Title: mog-1 (Probable pre-mRNA-splicing factor ATP-dependent RNA helicase mog-1) in Caenorhabditis elegans

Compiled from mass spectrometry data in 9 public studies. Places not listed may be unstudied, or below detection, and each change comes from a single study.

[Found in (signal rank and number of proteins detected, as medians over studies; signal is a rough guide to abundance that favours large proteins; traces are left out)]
- larva  #540 of 3300 (1 study)
- L4 larva  #3200 of 6000 (1 study)
- whole organism  #2800 of 4200 (2 studies, 2100 to 3400)
- whole animal  #3300 of 5500 (2 studies, 3000 to 3600)
- young adult  #3300 of 5200 (2 studies, 3200 to 3300)

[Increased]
- insoluble protein aggregates from Caenorhabditis elegans | day 6 vs day 0, wild type | 2.2× (n=3)
- whole Caenorhabditis elegans worms | ufd-3 mutant vs wild type | 2.2× (n=3)